cysI – Sulfite reductase [NADPH] hemoprotein beta-component in Escherichia coli [P17846]

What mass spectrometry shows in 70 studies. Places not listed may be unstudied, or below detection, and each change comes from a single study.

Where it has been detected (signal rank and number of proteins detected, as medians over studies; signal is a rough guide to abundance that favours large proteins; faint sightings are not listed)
- cultured cells (Escherichia coli with Piromyces finnis)  no. 320 of 1600 (1 study)
- bdelloplasts (Escherichia coli with Bdellovibrio bacteriovorus)  no. 260 of 670 (1 study)
- cultured cells  no. 460 of 1700 (58 studies, middle half 240 to 760)
- biofilm  no. 730 of 2100 (2 studies, 680 to 790)
- cultured cells (Escherichia coli with Escherichia phage hildybeyeler)  no. 860 of 2400 (1 study)
- adhered cells  no. 650 of 1000 (1 study)
- cultured cells (Escherichia coli with Escherichia virus T7)  no. 1500 of 2700 (1 study)

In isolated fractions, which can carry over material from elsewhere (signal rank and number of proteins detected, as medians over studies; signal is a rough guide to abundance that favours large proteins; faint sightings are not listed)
- cultured cells, soluble high molecular weight fraction  no. 150 of 1800 (1 study)
- cultured cells, OOPS interphase  no. 140 of 1100 (1 study)
- culture medium (Escherichia phage lambda with Escherichia coli)  no. 180 of 1500 (1 study)
- cultured cells, soluble fraction  no. 300 of 2100 (1 study)
- cultured cells, insoluble fraction  no. 590 of 2100 (1 study)
- cultured cells, protein aggregates  no. 670 of 2400 (1 study)

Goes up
- pta mutant vs wild type, in Escherichia coli cells: 1.8-fold (n=3)
- periplasmic hGH production (Hbp signal peptide) vs empty vector, in Escherichia coli W3110 Δrha cells carrying a rhamnose-inducible expression vector, grown in LB: 1.8-fold (n=3)
- relA spoT double mutant vs wild type, in Escherichia coli MG1655 cultures grown to mid-log phase: 1.7-fold (n=3)
- nitroxoline-resistant mutant M10 vs wild type, in Escherichia coli ATCC 25922 grown to early stationary phase in Mueller-Hinton broth: 1.5-fold (n=4)
- 5x rnpA49 amplification vs rnpA49 parent, both at 30 C, in Escherichia coli K-12 MG1655 cultures: 1.8-fold (n=2)
- 5x rnpA49 amplification vs rnpA49 parent, both at 40 C, in Escherichia coli K-12 MG1655 cultures: 1.8-fold (n=2)
- mnmA deletion vs wild type, in Escherichia coli BW25113 cells grown anaerobically in LB with nitrate: 2.5-fold (n=3)
- 0.45 mM glyphosate from start (chronic) vs vehicle control, in Escherichia coli K-12 MG1655 cultures in minimal medium: 1.7-fold (n=3)
- 0.95 mM glyphosate from start (chronic) vs vehicle control, in Escherichia coli K-12 MG1655 cultures in minimal medium: 2.3-fold (n=3)
- 0.95 mM glyphosate added at 4 h (acute) vs vehicle control, in Escherichia coli K-12 MG1655 cultures in minimal medium: 2.1-fold (n=3)
- stationary phase (22 h) vs exponential phase (3 h), in Escherichia coli BLR(DE3) cells grown in Luria Bertani broth: 1.7-fold (n=5)
- EPEC-1 infection (2 h) vs uninfected, in human SNU-C5 colorectal cancer cells: 22-fold (n=2)
- EPEC-2 infection (2 h) vs uninfected, in human SNU-C5 colorectal cancer cells: 14-fold (n=2)
- EPEC-1 TirAA infection (2 h) vs uninfected, in human SNU-C5 colorectal cancer cells: 21-fold (n=2)

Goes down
- combined ettA, uup, yheS and ybiT deletion vs wild type, in Escherichia coli BW25113 total proteome: 1.6-fold (n=2)
- fur deletion vs wild type, anaerobic growth, in uropathogenic Escherichia coli CFT073 cells grown in MOPS glucose minimal medium: 2.4-fold (n=3)
- fur deletion vs wild type, anaerobic growth, in Escherichia coli K-12 MG1655 cells grown in MOPS glucose minimal medium: 2.6-fold (n=3)
- fur deletion vs wild type, aerobic growth, in Escherichia coli K-12 MG1655 cells grown in MOPS glucose minimal medium: 2.4-fold (n=3)
- 90 min outgrowth vs stationary phase (0 min), in Escherichia coli K-12 cells growing in LB: 19-fold (n=2)
- exponential phase vs lag phase, in Escherichia coli K-12 DH5α cells grown in M9LB medium: 1.6-fold (n=3)
- exponential phase vs lag phase, in OOPS interphase (protein-RNA adducts) from UV-cross-linked Escherichia coli K-12 DH5α cells grown in M9LB medium: 1.5-fold (n=3)
- sdsR deletion vs wild type, in Escherichia coli K-12 MG1655 cells grown in Gutnick minimal medium and nitrogen-starved for 24 h: 1.6-fold (n=3)
- evolved K4Me1 vs K4e parental strain, during mevalonate production, in engineered formatotrophic Escherichia coli K4 strains carrying the mevalonate pathway plasmid: 1.6-fold (n=4)
- K4M* strain vs K4e parental strain, in engineered formatotrophic Escherichia coli K4 strains: 1.8-fold (n=3)
- evolved K4Me1 vs K4e parental strain, in engineered formatotrophic Escherichia coli K4 strains: 1.9-fold (n=3)
- evolved K4Me2 vs K4e parental strain, in engineered formatotrophic Escherichia coli K4 strains: 1.5-fold (n=3)
- glucose plus casamino acids vs glucose only, wild type, in Escherichia coli BW25113 cells grown in M9 minimal medium: 2.3-fold (n=3)
- glucose plus casamino acids vs glucose only, argR deletion, in Escherichia coli BW25113 cells grown in M9 minimal medium: 8.5-fold (n=3)
- glucose plus casamino acids vs glucose only, strain LY177, in Escherichia coli cells grown in M9 minimal medium: 1.6-fold (n=3)

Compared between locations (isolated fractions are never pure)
- outer membrane vesicles vs parent whole bacteria, in Escherichia coli cultured cells: 2.4-fold lower (n=3)